Bos taurus Eukaryotic peptide chain release factor subunit 1 (ETF1)

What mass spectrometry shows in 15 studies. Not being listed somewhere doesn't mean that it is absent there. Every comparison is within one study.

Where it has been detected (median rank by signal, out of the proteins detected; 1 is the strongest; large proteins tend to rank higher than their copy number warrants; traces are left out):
rumen epithelium — no. 540 of 3000 (1 study)
MDBK cells — no. 580 of 3100 (1 study)
MDBK cells (Bos taurus with Caprine alphaherpesvirus 1) — no. 580 of 3100 (1 study)
peripheral blood lymphocytes — no. 470 of 1900 (1 study)
myoblasts — no. 780 of 4800 (1 study)
blastocyst — no. 580 of 2200 (2 studies, 410 to 750)
granulosa cells — no. 870 of 4100 (1 study)
endometrial epithelial cells — no. 830 of 1700 (1 study)
kidney — no. 1700 of 5200 (1 study)
testis — no. 1700 of 4400 (1 study)
anterior pituitary — no. 1600 of 3800 (1 study)
submandibular gland — no. 1500 of 3100 (1 study)
soft palate epithelial cells (Bos taurus with Foot-and-mouth disease virus) — no. 1400 of 2400 (1 study)
arcuate nucleus — no. 2000 of 4300 (1 study)

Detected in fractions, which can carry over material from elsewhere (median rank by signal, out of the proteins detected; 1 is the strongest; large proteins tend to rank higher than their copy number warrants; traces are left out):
lens cortex, insoluble fraction — no. 300 of 1200 (1 study)

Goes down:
conventional differentiation medium vs undifferentiated myoblasts in myoblast medium, in primary bovine myoblast lines derived from skeletal muscle and expanded in culture: 1.8-fold (n=2)

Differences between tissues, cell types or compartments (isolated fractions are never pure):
outer cortex region 1 vs outer cortex region 2, in soluble fraction of lens cortex fiber cells from bovine lenses: 2-fold higher (n=4)
outer cortex region 2 vs inner cortex, in insoluble fraction of lens cortex fiber cells from bovine lenses: 2.6-fold higher (n=4)